Homo sapiens CD109 antigen (CD109) (entries 1 to 261 of 784)

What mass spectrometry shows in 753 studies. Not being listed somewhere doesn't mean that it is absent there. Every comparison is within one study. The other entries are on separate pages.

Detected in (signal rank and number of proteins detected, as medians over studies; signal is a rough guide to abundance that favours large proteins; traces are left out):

nucleus pulposus  no. 44 of 830 (1 study)
Tig120 fibroblasts  no. 93 of 3500 (1 study)
NP/inner annulus fibrosus  no. 51 of 990 (1 study)
giant cell tumor of bone cells  no. 180 of 7000 (1 study)
inner annulus fibrosus  no. 71 of 970 (1 study)
outer annulus fibrosus  no. 100 of 1500 (1 study)
osteoblasts  no. 290 of 7100 (1 study)
KM12L4a cells  no. 290 of 5600 (1 study)
internal thoracic artery endothelial cells  no. 210 of 3000 (1 study)
pericytes  no. 320 of 6500 (1 study)
head and neck squamous cell carcinoma tumor  no. 380 of 9200 (1 study)
pericytes (Homo sapiens with Human immunodeficiency virus 1 with Severe acute respiratory syndrome coronavirus 2)  no. 320 of 6500 (1 study)
mesangial cells  no. 340 of 6800 (1 study)
fibroblasts (Homo sapiens with Human betaherpesvirus 5)  no. 350 of 6900 (1 study)
pericytes (Homo sapiens with Severe acute respiratory syndrome coronavirus 2)  no. 360 of 6500 (1 study)
KYSE-270 cells  no. 410 of 8300 (1 study)
HBLAK cells  no. 220 of 2400 (1 study)
HFFF-TERT fibroblasts (Homo sapiens with human cytomegalovirus)  no. 380 of 5800 (1 study)
VM-Cub-1 cells  no. 250 of 2400 (1 study)
proximal tubular epithelial cells  no. 400 of 6400 (1 study)
SW1710 cells  no. 260 of 2500 (1 study)
cartilage  no. 140 of 620 (1 study)
LN-229 cells  no. 300 of 2900 (1 study)
pancreatic cancer cell lines  no. 340 of 3500 (1 study)
placenta barrier model  no. 490 of 7000 (1 study)
SU.86.86 cells  no. 560 of 7900 (1 study)
ABC-1 cells  no. 370 of 3300 (1 study)
N/TERT-1 keratinocytes  no. 530 of 6900 (1 study)
MRC-5 cells (Homo sapiens with Simian adenovirus Y25 with Severe acute respiratory syndrome coronavirus 2)  no. 500 of 5900 (1 study)
HSMM-C3 cells  no. 440 of 4100 (1 study)
HCA2 fibroblasts  no. 310 of 2000 (1 study)
articular cartilage  no. 430 of 3800 (2 studies, 220 to 640)
dental pulp stem cells  no. 460 of 4400 (1 study)
HFFF2 cells  no. 580 of 6700 (1 study)
A549 cells (Homo sapiens with Simian adenovirus Y25 with Severe acute respiratory syndrome coronavirus 2)  no. 570 of 6400 (1 study)
MDA-MB-435 cells  no. 350 of 2000 (1 study)
A549-hACE2 cells  no. 640 of 6700 (1 study)
endothelial cells  no. 520 of 4300 (1 study)
UM-UC-3 cells  no. 450 of 3100 (1 study)
1BR3-hTERT cells  no. 700 of 7400 (1 study)
carotid atherosclerotic plaque  no. 450 of 3000 (2 studies, 330 to 570)
synovial membrane  no. 690 of 7000 (1 study)
A549-hACE2 cells (Homo sapiens with Severe acute respiratory syndrome coronavirus 2)  no. 700 of 6700 (1 study)
mitral valve  no. 470 of 3000 (1 study)
skin fibroblasts  no. 540 of 3800 (9 studies, middle half 520 to 600)
organotypic epidermis  no. 720 of 6700 (1 study)
H1792 cells  no. 490 of 2900 (1 study)
blood outgrowth endothelial cells  no. 850 of 8300 (1 study)
SK-N-SH cells  no. 540 of 3300 (1 study)
osteosarcoma cells  no. 790 of 7100 (1 study)
BT-549 cells  no. 800 of 7000 (3 studies, 180 to 2100)
H441 cells  no. 840 of 7600 (3 studies, 810 to 1400)
Hs 578T cells  no. 740 of 5800 (1 study)
uterine fluid  no. 490 of 2400 (1 study)
BJ-5ta cells  no. 800 of 6400 (1 study)
fibroblasts  no. 780 of 5700 (6 studies, 290 to 2800)
HFFF-TERT fibroblasts  no. 860 of 6900 (2 studies, 550 to 1200)
dermal microvascular endothelial cells  no. 840 of 6500 (1 study)
SNU-423 cells  no. 850 of 6600 (1 study)
amnion  no. 490 of 2100 (1 study)
amniotic fluid  no. 450 of 1700 (2 studies, 440 to 460)
kidney endothelial cells  no. 1000 of 8500 (1 study)
dermal fibroblasts  no. 850 of 5700 (8 studies, middle half 570 to 1100)
A-498 cells  no. 820 of 5300 (2 studies, 720 to 920)
SGBS preadipocytes  no. 580 of 2600 (1 study)
carotid artery  no. 530 of 2200 (1 study)
A549 cells (Homo sapiens with Human adenovirus C serotype 5)  no. 870 of 5600 (1 study)
HBEC3-KT cells  no. 800 of 4600 (1 study)
myospheres  no. 590 of 2500 (1 study)
HFF-1 cells (Homo sapiens with Human betaherpesvirus 5)  no. 840 of 5100 (1 study)
cardiac endothelial cells  no. 1100 of 8400 (1 study)
HFFF-TERT fibroblasts (Homo sapiens with Vaccinia virus)  no. 1000 of 6900 (2 studies, 710 to 1300)
U251 cells  no. 810 of 4500 (2 studies, 730 to 880)
HaCaT cells (Homo sapiens with Human alphaherpesvirus 1)  no. 910 of 5800 (1 study)
UT-7 cells  no. 930 of 5900 (1 study)
MRC-5 cells  no. 840 of 4700 (2 studies, 470 to 1200)
CuFi-5 cells  no. 740 of 3700 (1 study)
lung endothelial cells  no. 1100 of 8500 (1 study)
liver endothelial cells  no. 1200 of 8400 (1 study)
HCCLM3 cells  no. 960 of 5800 (1 study)
skin  no. 620 of 2400 (12 studies, middle half 470 to 800)
blood platelets  no. 720 of 3200 (3 studies, 400 to 1200)
fibroblasts (Homo sapiens with Murine respirovirus)  no. 1100 of 7300 (1 study)
endometrium  no. 810 of 4000 (1 study)
Ewing sarcoma cells  no. 1100 of 7300 (1 study)
SK-MEL-28 cells  no. 1100 of 7000 (2 studies, 980 to 1200)
SK-N-SH cells (Homo sapiens with West Nile virus)  no. 740 of 3200 (1 study)
gingival fibroblasts (Homo sapiens with Human alphaherpesvirus 1)  no. 960 of 5200 (1 study)
SCaBER cells  no. 980 of 5400 (1 study)
3D bone model  no. 780 of 3300 (1 study)
sonicate fluid  no. 710 of 2700 (1 study)
HFFF-TERT fibroblasts (Homo sapiens with Human betaherpesvirus 5)  no. 1200 of 7000 (2 studies, 590 to 1700)
SCC61 cells  no. 800 of 3300 (1 study)
thoracic aorta  no. 1200 of 6800 (1 study)
SK-N-SH cells (Homo sapiens with Japanese encephalitis virus)  no. 800 of 3200 (1 study)
diffuse intrinsic pontine glioma cells  no. 880 of 3800 (1 study)
OE33 cells  no. 1100 of 5500 (1 study)
infrarenal aorta  no. 700 of 2300 (1 study)
MCF10A cells  no. 1100 of 6000 (8 studies, middle half 650 to 1300)
SUM159PT cells  no. 1100 of 5600 (5 studies, 590 to 2000)
WM239A cells  no. 1200 of 7200 (1 study)
MelJuSo cells  no. 1000 of 5000 (2 studies, 820 to 1300)
THP-1 macrophages (Homo sapiens with Vaccinia virus)  no. 1300 of 7200 (1 study)
451Lu cells  no. 960 of 4000 (1 study)
synovial fibroblasts  no. 710 of 2200 (1 study)
blood plasma  no. 380 of 640 (9 studies, middle half 310 to 470)
fibroblasts (Homo sapiens with human cytomegalovirus)  no. 1200 of 6600 (1 study)
KM12 cells  no. 1100 of 5500 (2 studies, 840 to 1400)
breast  no. 1200 of 5900 (3 studies, 1000 to 2900)
bone marrow mesenchymal stem cells  no. 1100 of 5500 (2 studies, 260 to 2000)
bronchoalveolar lavage fluid  no. 700 of 2000 (1 study)
DKFZ-BT66 cells  no. 1200 of 5700 (1 study)
SW1990 cells  no. 1300 of 7000 (1 study)
cerebrospinal fluid  no. 510 of 1100 (11 studies, middle half 430 to 680)
SCC13 cells  no. 1000 of 4400 (1 study)
esophagus  no. 1100 of 4600 (4 studies, 800 to 3400)
endothelial colony forming cells  no. 1500 of 8300 (1 study)
HFF-1 cells  no. 1100 of 4700 (4 studies, 560 to 1700)
iPSC-derived astrocytes (Homo sapiens with JC polyomavirus)  no. 1400 of 7600 (1 study)
lung microvascular endothelial cells  no. 1100 of 4600 (1 study)
Panc 10.05 cells  no. 1200 of 5500 (1 study)
HUVEC  no. 1300 of 6500 (5 studies, 680 to 2500)
aortic endothelial cells  no. 1300 of 6100 (2 studies, 420 to 2100)
esophageal epithelium  no. 810 of 2500 (1 study)
aortic valve  no. 1000 of 3800 (1 study)
EA.hy926 cells  no. 1400 of 7900 (2 studies, 1400 to 1500)
A549 cells (Homo sapiens with Influenza B virus)  no. 1200 of 5300 (1 study)
KG-1a cells  no. 1300 of 6000 (1 study)
brain endothelial cells  no. 1500 of 8500 (1 study)
TIG-3 cells  no. 1400 of 6700 (1 study)
platelets  no. 1000 of 3500 (5 studies, 560 to 1500)
KURAMOCHI cells  no. 1200 of 5100 (1 study)
SeAx cells  no. 1000 of 3500 (1 study)
glioblastoma stem cells  no. 940 of 2900 (2 studies, 530 to 1300)
urothelial tumor cells  no. 1100 of 3700 (1 study)
pancreatic tumor  no. 1600 of 8200 (2 studies, 1400 to 1800)
WI-38 cells  no. 880 of 2500 (1 study)
SaOS-2 cells  no. 1300 of 5400 (2 studies, 880 to 1700)
THP-1 cells  no. 1200 of 4400 (7 studies, 680 to 4200)
BJ fibroblasts  no. 880 of 2500 (1 study)
saliva  no. 510 of 820 (1 study)
brown adipocytes  no. 980 of 3100 (1 study)
femoral artery  no. 1100 of 3600 (1 study)
HPAC cells  no. 1200 of 4300 (2 studies, 990 to 1400)
A549 cells (Homo sapiens with Influenza A virus)  no. 1400 of 5600 (3 studies, 1200 to 1500)
TT cells  no. 1600 of 8100 (1 study)
glioma stem cells  no. 1500 of 7000 (3 studies, 1100 to 2400)
semen  no. 660 of 1300 (2 studies, 200 to 1100)
MDA-MB-468 cells  no. 1500 of 6200 (4 studies, 730 to 2600)
RCC4 cells  no. 1500 of 6300 (1 study)
A375R cells  no. 1400 of 5600 (1 study)
SEM cells  no. 1700 of 8100 (1 study)
KM12SM cells  no. 1600 of 6700 (1 study)
HFF cells infected with parasites (Toxoplasma gondii with Homo sapiens)  no. 1200 of 4000 (1 study)
HaCaT cells  no. 1300 of 4900 (6 studies, 650 to 2100)
anus  no. 980 of 2600 (1 study)
A375 cells  no. 1500 of 6000 (13 studies, middle half 820 to 2300)
cultured adipocytes  no. 1500 of 6000 (1 study)
DAOY cells  no. 1500 of 5900 (2 studies, 880 to 2200)
articular chondrocytes  no. 1700 of 7200 (1 study)
A549 cells  no. 1600 of 6300 (24 studies, middle half 1000 to 2700)
epidermal keratinocytes  no. 1200 of 3400 (2 studies, 850 to 1500)
lung  no. 1400 of 4700 (7 studies, 490 to 2800)
HFF-1 cells (Homo sapiens with Monkeypox virus)  no. 1100 of 3000 (1 study)
bronchial epithelial cells  no. 1400 of 4600 (2 studies, 860 to 1900)
MIA PaCa-2 cells  no. 1600 of 6100 (7 studies, 660 to 3600)
right atrial appendage  no. 1300 of 3900 (1 study)
NCI-H2030 cells  no. 1500 of 5000 (1 study)
iPSC-derived astrocytes  no. 1700 of 6800 (4 studies, 1100 to 4100)
NALM-6 cells  no. 1900 of 8100 (1 study)
epidermis  no. 1000 of 2400 (2 studies, 910 to 1100)
brain microvascular endothelial cells  no. 1400 of 4900 (5 studies, 590 to 1900)
THP-1 cells (Homo sapiens with Mycobacterium marinum)  no. 1100 of 3100 (1 study)
NCI-H1975 cells  no. 1100 of 3000 (1 study)
Panc-1 cells  no. 1600 of 6200 (6 studies, 1000 to 4800)
A549-ACE2 cells  no. 1600 of 6000 (2 studies, 420 to 2800)
MKN45 cells  no. 1000 of 2400 (1 study)
HFE145 cells  no. 1000 of 2400 (1 study)
cancer-associated fibroblasts  no. 1700 of 6400 (1 study)
muscle-tendon tissue  no. 1200 of 3000 (1 study)
A549-ACE2 cells (Homo sapiens with Severe acute respiratory syndrome coronavirus 2)  no. 1700 of 6000 (2 studies, 670 to 2700)
right atrium  no. 1600 of 5200 (2 studies, 1400 to 1700)
kidney cortex  no. 1700 of 6200 (1 study)
umbilical vein endothelial cells  no. 1600 of 5600 (4 studies, 1200 to 2900)
dermal lymphatic endothelial cells  no. 1500 of 4600 (1 study)
JSQ-3 cells  no. 1300 of 3300 (1 study)
gingiva  no. 830 of 1400 (1 study)
HT-1080 cells  no. 1800 of 6600 (4 studies, 1500 to 2900)
colon submucosa/wall  no. 1200 of 3000 (1 study)
temporal artery  no. 1500 of 4200 (1 study)
HFFF2 cells (Homo sapiens with Human betaherpesvirus 5)  no. 1900 of 6800 (1 study)
pleura  no. 1700 of 5500 (1 study)
KM12C cells  no. 1900 of 6800 (1 study)
surgical drain fluid  no. 940 of 1700 (1 study)
Caki-2 cells  no. 1300 of 3300 (1 study)
craniopharyngioma  no. 1400 of 3600 (1 study)
cholangiocytes  no. 2000 of 7500 (1 study)
ME-1 cells  no. 1800 of 5800 (1 study)
foreskin fibroblasts  no. 1300 of 3000 (3 studies, 350 to 1700)
NCI-H292 cells  no. 1100 of 2000 (1 study)
hTERT RPE-1 cells  no. 2000 of 7100 (3 studies, 1800 to 2300)
NCI-H838 cells  no. 1400 of 3100 (1 study)
lung alveoli  no. 990 of 1700 (1 study)
epidermis of skin equivalent  no. 1500 of 3700 (1 study)
MEG-01 cells  no. 2100 of 7300 (2 studies, 1100 to 3100)
mural thrombus  no. 1000 of 1700 (1 study)
bile duct  no. 1700 of 4600 (1 study)
CaOV3 cells  no. 1800 of 5000 (1 study)
DKFZ-BT40 cells  no. 1900 of 5600 (1 study)
SK-HEP-1 cells  no. 1500 of 3600 (1 study)
SET-2 cells  no. 1900 of 5900 (1 study)
urothelial tumoroids  no. 1600 of 3800 (1 study)
T-ALL cells  no. 2200 of 7500 (1 study)
1321N1 cells  no. 2600 of 11000 (1 study)
iPSC-derived neural cells  no. 2300 of 8300 (1 study)
cervical squamous cell carcinoma cells  no. 2000 of 6300 (1 study)
lentoid bodies  no. 2400 of 8700 (1 study)
HCT116 cells  no. 2000 of 5700 (28 studies, middle half 1300 to 2300)
lymph node perfusate  no. 990 of 1500 (1 study)
metastatic pancreatic ductal adenocarcinoma tumor  no. 2200 of 7000 (1 study)
A1847 cells  no. 1700 of 4400 (1 study)
H4 cells  no. 1900 of 5100 (1 study)
pancreatic β-like cell spheroids  no. 1300 of 2400 (1 study)
left atrium  no. 1900 of 5300 (1 study)
A549 cells (Homo sapiens with Severe acute respiratory syndrome coronavirus 2)  no. 1700 of 4100 (4 studies, 860 to 2100)
ovarian tumor  no. 2400 of 8100 (2 studies, 2300 to 2500)
THP-1 macrophages  no. 1900 of 5200 (8 studies, middle half 1200 to 2400)
bronchial epithelial cells (Homo sapiens with Severe acute respiratory syndrome-related coronavirus)  no. 2000 of 5400 (1 study)
Kasumi-1 cells  no. 1800 of 4500 (1 study)
SiHa cells (Homo sapiens with Human papillomavirus type 16)  no. 1700 of 3900 (1 study)
skin organoid epidermis  no. 2300 of 7100 (1 study)
occipital artery  no. 1800 of 4200 (1 study)
melanoma  no. 2400 of 7300 (3 studies, 1700 to 4900)
ECRF24 cells  no. 1600 of 3300 (1 study)
adipose-derived stem cells  no. 1600 of 3100 (1 study)
bronchial epithelial cells (Homo sapiens with Severe acute respiratory syndrome coronavirus 2)  no. 2100 of 5400 (1 study)
LS180 cells  no. 3000 of 11000 (1 study)
C-28/I2 cells  no. 1800 of 3800 (1 study)
TEX cells  no. 2300 of 6800 (1 study)
pancreatic stroma  no. 2100 of 5300 (1 study)
astrocytes  no. 2100 of 5600 (1 study)
HGEK-16 gingival keratinocytes (Homo sapiens with Aggregatibacter aphrophilus with Aggregatibacter actinomycetemcomitans)  no. 1700 of 3300 (1 study)
OECM-1 cells  no. 2300 of 6700 (1 study)
HGEK-16 gingival keratinocytes (Homo sapiens with Aggregatibacter actinomycetemcomitans)  no. 1700 of 3300 (1 study)
Hs 766T cells  no. 1300 of 2100 (1 study)
PC-3 cells  no. 2300 of 6400 (5 studies, 2000 to 4200)
cardiac organoids  no. 2100 of 5200 (2 studies, 1700 to 2500)
cultured breast cell line  no. 2400 of 6900 (1 study)
Caki-1 cells  no. 1700 of 3400 (1 study)
heart left ventricle  no. 2400 of 6800 (2 studies, 2300 to 2600)
U2OS cells  no. 2200 of 5800 (8 studies, middle half 1500 to 2600)
BT40 cells  no. 2000 of 4600 (1 study)
colon  no. 2000 of 4800 (3 studies, 1100 to 2900)
intrahepatic cholangiocarcinoma cell lines  no. 1500 of 2700 (1 study)
hTERT-BJ-5ta fibroblasts  no. 1400 of 2300 (1 study)
HCC1937 cells  no. 1900 of 4100 (1 study)
SK-OV-3 cells  no. 2100 of 4900 (1 study)
H4 neuroglioma cells  no. 1800 of 3500 (1 study)
lung tumor  no. 2100 of 4700 (3 studies, 1400 to 2400)
breast tumor  no. 2100 of 4800 (2 studies, 2000 to 2300)
NCI-H1650 cells  no. 1800 of 3300 (1 study)